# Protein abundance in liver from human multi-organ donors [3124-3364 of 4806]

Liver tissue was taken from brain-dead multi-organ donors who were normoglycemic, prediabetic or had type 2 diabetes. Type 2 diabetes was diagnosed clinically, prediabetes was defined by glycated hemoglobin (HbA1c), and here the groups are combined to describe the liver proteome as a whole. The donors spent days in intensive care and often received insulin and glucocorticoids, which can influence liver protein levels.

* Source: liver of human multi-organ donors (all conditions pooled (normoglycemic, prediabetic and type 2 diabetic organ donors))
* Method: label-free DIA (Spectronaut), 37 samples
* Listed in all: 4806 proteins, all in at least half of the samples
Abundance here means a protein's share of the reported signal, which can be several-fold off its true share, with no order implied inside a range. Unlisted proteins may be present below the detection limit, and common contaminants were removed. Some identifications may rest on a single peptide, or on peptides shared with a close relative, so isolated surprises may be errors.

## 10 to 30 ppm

| Gene name | Accession | Description |
| --- | --- | --- |
| ABCB1 | P08183 | ATP-dependent translocase ABCB1 |
| ACBD4 | Q8NC06 | Acyl-CoA-binding domain-containing protein 4 |
| ACSS1 | Q9NUB1 | Acetyl-coenzyme A synthetase 2-like, mitochondrial |
| ACTL6A | O96019 | Actin-like protein 6A |
| AHSG | P02765 | Alpha-2-HS-glycoprotein |
| ALG11 | Q2TAA5 | GDP-Man:Man(3)GlcNAc(2)-PP-Dol alpha-1,2-mannosyltransferase |
| ANTXR2 | P58335 | Anthrax toxin receptor 2 |
| APBB1IP | Q7Z5R6 | Amyloid beta A4 precursor protein-binding family B member 1-interacting protein |
| ARL8B | Q9NVJ2 | ADP-ribosylation factor-like protein 8B |
| ARPIN | Q7Z6K5 | Arpin |
| AS3MT | Q9HBK9 | Arsenite methyltransferase |
| ATP11C | Q8NB49 | Phospholipid-transporting ATPase IG |
| ATP2B1 | P20020 | Plasma membrane calcium-transporting ATPase 1 |
| ATP6V1C1 | P21283 | V-type proton ATPase subunit C 1 |
| ATP6V1D | Q9Y5K8 | V-type proton ATPase subunit D |
| ATPAF1 | Q5TC12 | ATP synthase mitochondrial F1 complex assembly factor 1 |
| ATXN2L | Q8WWM7 | Ataxin-2-like protein |
| BABAM1 | Q9NWV8 | BRISC and BRCA1-A complex member 1 |
| BAG6 | P46379 | Large proline-rich protein BAG6 |
| BCAT2 | O15382 | Branched-chain-amino-acid aminotransferase, mitochondrial |
| BIN2 | Q9UBW5 | Bridging integrator 2 |
| BRI3BP | Q8WY22 | BRI3-binding protein |
| BZW2 | Q9Y6E2 | eIF5-mimic protein 1 |
| C8B | P07358 | Complement component C8 beta chain |
| CABIN1 | Q9Y6J0 | Calcineurin-binding protein cabin-1 |
| CADM1 | Q9BY67 | Cell adhesion molecule 1 |
| CASK | O14936 | Peripheral plasma membrane protein CASK |
| CASKIN2 | Q8WXE0 | Caskin-2 |
| CASP4 | P49662 | Caspase-4 |
| CCDC6 | Q16204 | Coiled-coil domain-containing protein 6 |
| CDC42BPB | Q9Y5S2 | Serine/threonine-protein kinase MRCK beta |
| CHORDC1 | Q9UHD1 | Cysteine and histidine-rich domain-containing protein 1 |
| CIAO2A | Q9H5X1 | Cytosolic iron-sulfur assembly component 2A |
| CLIP1 | P30622 | CAP-Gly domain-containing linker protein 1 |
| CNPY3 | Q9BT09 | Protein canopy homolog 3 |
| CNRIP1 | Q96F85 | CB1 cannabinoid receptor-interacting protein 1 |
| COMMD10 | Q9Y6G5 | COMM domain-containing protein 10 |
| COMMD3 | Q9UBI1 | COMM domain-containing protein 3 |
| COMMD8 | Q9NX08 | COMM domain-containing protein 8 |
| COMMD9 | Q9P000 | COMM domain-containing protein 9 |
| COPS7A | Q9UBW8 | COP9 signalosome complex subunit 7a |
| COX11 | Q9Y6N1 | Cytochrome c oxidase assembly protein COX11, mitochondrial |
| CRADD | P78560 | Death domain-containing protein CRADD |
| CSTF1 | Q05048 | Cleavage stimulation factor subunit 1 |
| CTPS1 | P17812 | CTP synthase 1 |
| CYP2C18 | P33260 | Cytochrome P450 2C18 |
| DBN1 | Q16643 | Drebrin |
| DCUN1D1 | Q96GG9 | DCN1-like protein 1 |
| DDX42 | Q86XP3 | ATP-dependent RNA helicase DDX42 |
| DNAJC1 | Q96KC8 | DnaJ homolog subfamily C member 1 |
| DNAJC5 | Q9H3Z4 | DnaJ homolog subfamily C member 5 |
| DNAJC8 | O75937 | DnaJ homolog subfamily C member 8 |
| DNM1L | O00429 | Dynamin-1-like protein |
| DRG2 | P55039 | Developmentally-regulated GTP-binding protein 2 |
| DSG2 | Q14126 | Desmoglein-2 |
| DUT | P33316 | Deoxyuridine 5'-triphosphate nucleotidohydrolase, mitochondrial |
| DYNC1LI2 | O43237 | Cytoplasmic dynein 1 light intermediate chain 2 |
| EARS2 | Q5JPH6 | Nondiscriminating glutamyl-tRNA synthetase EARS2, mitochondrial |
| ECPAS | Q5VYK3 | Proteasome adapter and scaffold protein ECM29 |
| EDEM3 | Q9BZQ6 | ER degradation-enhancing alpha-mannosidase-like protein 3 |
| EHD4 | Q9H223 | EH domain-containing protein 4 |
| EIF3D | O15371 | Eukaryotic translation initiation factor 3 subunit D |
| EIPR1 | Q53HC9 | EARP and GARP complex-interacting protein 1 |
| EMC2 | Q15006 | ER membrane protein complex subunit 2 |
| EML1 | O00423 | Echinoderm microtubule-associated protein-like 1 |
| EPM2A | O95278 | Laforin |
| EPS15L1 | Q9UBC2 | Epidermal growth factor receptor substrate 15-like 1 |
| ERGIC2 | Q96RQ1 | Endoplasmic reticulum-Golgi intermediate compartment protein 2 |
| ERLEC1 | Q96DZ1 | Endoplasmic reticulum lectin 1 |
| ESRRB | O95718 | Steroid hormone receptor ERR2 |
| EXOC1 | Q9NV70 | Exocyst complex component 1 |
| EXOSC9 | Q06265 | Exosome complex component RRP45 |
| F12 | P00748 | Coagulation factor XII |
| F13A1 | P00488 | Coagulation factor XIII A chain |
| FAM185A | Q8N0U4 | Protein FAM185A |
| FLII | Q13045 | Protein flightless-1 homolog |
| FN3KRP | Q9HA64 | Ketosamine-3-kinase |
| FNDC3A | Q9Y2H6 | Fibronectin type-III domain-containing protein 3A |
| FUOM | A2VDF0 | Fucose mutarotase |
| FXR1 | P51114 | RNA-binding protein FXR1 |
| GIT2 | Q14161 | ARF GTPase-activating protein GIT2 |
| GLTP | Q9NZD2 | Glycolipid transfer protein |
| GNA14 | O95837 | Guanine nucleotide-binding protein subunit alpha-14 |
| GNL1 | P36915 | Guanine nucleotide-binding protein-like 1 |
| GOLGB1 | Q14789 | Golgin subfamily B member 1 |
| GOLM2 | Q6P4E1 | Protein GOLM2 |
| GOLT1B | Q9Y3E0 | Vesicle transport protein GOT1B |
| GOPC | Q9HD26 | Golgi-associated PDZ and coiled-coil motif-containing protein |
| GPAM | Q9HCL2 | Glycerol-3-phosphate acyltransferase 1, mitochondrial |
| GRSF1 | Q12849 | G-rich sequence factor 1 |
| GTPBP4 | Q9BZE4 | GTP-binding protein 4 |
| HCFC1 | P51610 | Host cell factor 1 |
| HUWE1 | Q7Z6Z7 | E3 ubiquitin-protein ligase HUWE1 |
| IFI35 | P80217 | Interferon-induced 35 kDa protein |
| IGKV1-5 | P01602 | Immunoglobulin kappa variable 1-5 |
| IL18 | Q14116 | Interleukin-18 |
| ISG15 | P05161 | Ubiquitin-like protein ISG15 |
| ITIH3 | Q06033 | Inter-alpha-trypsin inhibitor heavy chain H3 |
| IYD | Q6PHW0 | Iodotyrosine deiodinase 1 |
| JCHAIN | P01591 | Immunoglobulin J chain |
| KPNA4 | O00629 | Importin subunit alpha-3 |
| LDAH | Q9H6V9 | Lipid droplet-associated hydrolase |
| LIMD1 | Q9UGP4 | LIM domain-containing protein 1 |
| LLGL2 | Q6P1M3 | LLGL scribble cell polarity complex component 2 |
| LMAN2L | Q9H0V9 | VIP36-like protein |
| LMBRD1 | Q9NUN5 | Lysosomal cobalamin transport escort protein LMBD1 |
| LRRFIP1 | Q32MZ4 | Leucine-rich repeat flightless-interacting protein 1 |
| LRRFIP2 | Q9Y608 | Leucine-rich repeat flightless-interacting protein 2 |
| LSM1 | O15116 | U6 snRNA-associated Sm-like protein LSm1 |
| LZIC | Q8WZA0 | Protein LZIC |
| MAP2K3 | P46734 | Dual specificity mitogen-activated protein kinase kinase 3 |
| MED1 | Q15648 | Mediator of RNA polymerase II transcription subunit 1 |
| METAP1 | P53582 | Methionine aminopeptidase 1 |
| MMP8 | P22894 | Neutrophil collagenase |
| MRFAP1 | Q9Y605 | MORF4 family-associated protein 1 |
| MRPL19 | P49406 | Large ribosomal subunit protein bL19m |
| MRPL38 | Q96DV4 | Large ribosomal subunit protein mL38 |
| MRPL42 | Q9Y6G3 | Large ribosomal subunit protein mL42 |
| MRPL54 | Q6P161 | Large ribosomal subunit protein mL54 |
| MRPS18B | Q9Y676 | Small ribosomal subunit protein mS40 |
| MRPS2 | Q9Y399 | Small ribosomal subunit protein uS2m |
| MTFP1 | Q9UDX5 | Mitochondrial fission process protein 1 |
| MYO1E | Q12965 | Unconventional myosin-Ie |
| NAPG | Q99747 | Gamma-soluble NSF attachment protein |
| NAT10 | Q9H0A0 | RNA cytidine acetyltransferase |
| NBAS | A2RRP1 | NBAS subunit of NRZ tethering complex |
| NCOR1 | O75376 | Nuclear receptor corepressor 1 |
| NFKB1 | P19838 | Nuclear factor NF-kappa-B p105 subunit |
| NHLRC2 | Q8NBF2 | NHL repeat-containing protein 2 |
| NOL6 | Q9H6R4 | Nucleolar protein 6 |
| NOLC1 | Q14978 | Nucleolar and coiled-body phosphoprotein 1 |
| NOP58 | Q9Y2X3 | Nucleolar protein 58 |
| NUBPL | Q8TB37 | Iron-sulfur cluster transfer protein NUBPL |
| NUDT9 | Q9BW91 | ADP-ribose pyrophosphatase, mitochondrial |
| NUMB | P49757 | Protein numb homolog |
| NUP107 | P57740 | Nuclear pore complex protein Nup107 |
| NUP160 | Q12769 | Nuclear pore complex protein Nup160 |
| OGFR | Q9NZT2 | Opioid growth factor receptor |
| OMA1 | Q96E52 | Metalloendopeptidase OMA1, mitochondrial |
| OSBPL11 | Q9BXB4 | Oxysterol-binding protein-related protein 11 |
| OTULIN | Q96BN8 | Ubiquitin thioesterase otulin |
| P3H1 | Q32P28 | Prolyl 3-hydroxylase 1 |
| PAWR | Q96IZ0 | PRKC apoptosis WT1 regulator protein |
| PCYT1A | P49585 | Choline-phosphate cytidylyltransferase A |
| PDE12 | Q6L8Q7 | 2',5'-phosphodiesterase 12 |
| PDK2 | Q15119 | [Pyruvate dehydrogenase (acetyl-transferring)] kinase isozyme 2, mitochondrial |
| PDLIM7 | Q9NR12 | PDZ and LIM domain protein 7 |
| PDS5B | Q9NTI5 | Sister chromatid cohesion protein PDS5 homolog B |
| PECAM1 | P16284 | Platelet endothelial cell adhesion molecule |
| PFDN5 | Q99471 | Prefoldin subunit 5 |
| PGP | A6NDG6 | Glycerol-3-phosphate phosphatase |
| PIK3R1 | P27986 | Phosphatidylinositol 3-kinase regulatory subunit alpha |
| PLOD3 | O60568 | Multifunctional procollagen lysine hydroxylase and glycosyltransferase LH3 |
| PLPP3 | O14495 | Phospholipid phosphatase 3 |
| PLSCR4 | Q9NRQ2 | Phospholipid scramblase 4 |
| POLDIP3 | Q9BY77 | Polymerase delta-interacting protein 3 |
| POLR1D | P0DPB6 | DNA-directed RNA polymerases I and III subunit RPAC2 |
| PPFIBP1 | Q86W92 | Liprin-beta-1 |
| PPID | Q08752 | Peptidyl-prolyl cis-trans isomerase D |
| PPIH | O43447 | Peptidyl-prolyl cis-trans isomerase H |
| PPM1B | O75688 | Protein phosphatase 1B |
| PPM1F | P49593 | Protein phosphatase 1F |
| PPP3R1 | P63098 | Calcineurin subunit B type 1 |
| PRMT8 | Q9NR22 | Protein arginine N-methyltransferase 8 |
| PSMG3 | Q9BT73 | Proteasome assembly chaperone 3 |
| PTCD3 | Q96EY7 | Small ribosomal subunit protein mS39 |
| PTGFRN | Q9P2B2 | Prostaglandin F2 receptor negative regulator |
| PTGIS | Q16647 | Prostacyclin synthase |
| PTPN1 | P18031 | Tyrosine-protein phosphatase non-receptor type 1 |
| PUS1 | Q9Y606 | Pseudouridylate synthase 1 homolog |
| RAB12 | Q6IQ22 | Ras-related protein Rab-12 |
| RABIF | P47224 | Guanine nucleotide exchange factor MSS4 |
| RCC1L | Q96I51 | RCC1-like G exchanging factor-like protein |
| RFTN1 | Q14699 | Raftlin |
| RHOT1 | Q8IXI2 | Mitochondrial Rho GTPase 1 |
| RNF169 | Q8NCN4 | E3 ubiquitin-protein ligase RNF169 |
| ROCK1 | Q13464 | Rho-associated protein kinase 1 |
| RPP30 | P78346 | Ribonuclease P protein subunit p30 |
| RTN4IP1 | Q8WWV3 | NAD(P)H oxidoreductase RTN4IP1, mitochondrial |
| S100A16 | Q96FQ6 | Protein S100-A16 |
| SDC1 | P18827 | Syndecan-1 |
| SEH1L | Q96EE3 | Nucleoporin SEH1 |
| SEPTIN8 | Q92599 | Septin-8 |
| SERPINB8 | P50452 | Serpin B8 |
| SERPINF1 | P36955 | Pigment epithelium-derived factor |
| SF3B6 | Q9Y3B4 | Splicing factor 3B subunit 6 |
| SGPL1 | O95470 | Sphingosine-1-phosphate lyase 1 |
| SIRT3 | Q9NTG7 | NAD-dependent protein deacetylase sirtuin-3, mitochondrial |
| SKIC2 | Q15477 | Superkiller complex protein 2 |
| SKIC3 | Q6PGP7 | Superkiller complex protein 3 |
| SLC12A7 | Q9Y666 | Solute carrier family 12 member 7 |
| SLC22A3 | O75751 | Solute carrier family 22 member 3 |
| SLC22A9 | Q8IVM8 | Organic anion transporter 7 |
| SLC2A1 | P11166 | Solute carrier family 2, facilitated glucose transporter member 1 |
| SLC35D1 | Q9NTN3 | Nucleotide sugar transporter SLC35D1 |
| SLC7A2 | P52569 | Cationic amino acid transporter 2 |
| SMC1A | Q14683 | Structural maintenance of chromosomes protein 1A |
| SOWAHC | Q53LP3 | Ankyrin repeat domain-containing protein SOWAHC |
| SPTLC1 | O15269 | Serine palmitoyltransferase 1 |
| SQSTM1 | Q13501 | Sequestosome-1 |
| SRPK1 | Q96SB4 | SRSF protein kinase 1 |
| SRSF5 | Q13243 | Serine/arginine-rich splicing factor 5 |
| SSH3 | Q8TE77 | Protein phosphatase Slingshot homolog 3 |
| STX5 | Q13190 | Syntaxin-5 |
| STXBP3 | O00186 | Syntaxin-binding protein 3 |
| TAPT1 | Q6NXT6 | Transmembrane anterior posterior transformation protein 1 homolog |
| TBC1D17 | Q9HA65 | TBC1 domain family member 17 |
| TBC1D24 | Q9ULP9 | TBC1 domain family member 24 |
| TBC1D9B | Q66K14 | TBC1 domain family member 9B |
| TBL1XR1 | Q9BZK7 | F-box-like/WD repeat-containing protein TBL1XR1 |
| TCEAL3 | Q969E4 | Transcription elongation factor A protein-like 3 |
| TES | Q9UGI8 | Testin |
| TEX264 | Q9Y6I9 | Testis-expressed protein 264 |
| TGFB1I1 | O43294 | Transforming growth factor beta-1-induced transcript 1 protein |
| THYN1 | Q9P016 | Thymocyte nuclear protein 1 |
| TMEM175 | Q9BSA9 | Endosomal/lysosomal proton channel TMEM175 |
| TMX3 | Q96JJ7 | Protein disulfide-isomerase TMX3 |
| TNPO3 | Q9Y5L0 | Transportin-3 |
| TRABD | Q9H4I3 | TraB domain-containing protein |
| TRIM21 | P19474 | E3 ubiquitin-protein ligase TRIM21 |
| TRNT1 | Q96Q11 | CCA tRNA nucleotidyltransferase 1, mitochondrial |
| TSNAX | Q99598 | Translin-associated protein X |
| TSPAN6 | O43657 | Tetraspanin-6 |
| TSPAN8 | P19075 | Tetraspanin-8 |
| TXLNA | P40222 | Alpha-taxilin |
| UBA3 | Q8TBC4 | NEDD8-activating enzyme E1 catalytic subunit |
| UBQLN2 | Q9UHD9 | Ubiquilin-2 |
| UBQLN4 | Q9NRR5 | Ubiquilin-4 |
| USE1 | Q9NZ43 | Vesicle transport protein USE1 |
| VILL | O15195 | Villin-like protein |
| VMP1 | Q96GC9 | Vacuole membrane protein 1 |
| VPS16 | Q9H269 | Vacuolar protein sorting-associated protein 16 homolog |
| VPS35L | Q7Z3J2 | VPS35 endosomal protein-sorting factor-like |
| WASH3P/WASH2P | C4AMC7 | Putative WAS protein family homolog 3 |
| WDR13 | Q9H1Z4 | WD repeat-containing protein 13 |
| WDR18 | Q9BV38 | WD repeat-containing protein 18 |
| XPO7 | Q9UIA9 | Exportin-7 |
| YIPF5 | Q969M3 | Protein YIPF5 |
| ZFR | Q96KR1 | Zinc finger RNA-binding protein |
| ZMPSTE24 | O75844 | CAAX prenyl protease 1 homolog |
| ZPR1 | O75312 | Zinc finger protein ZPR1 |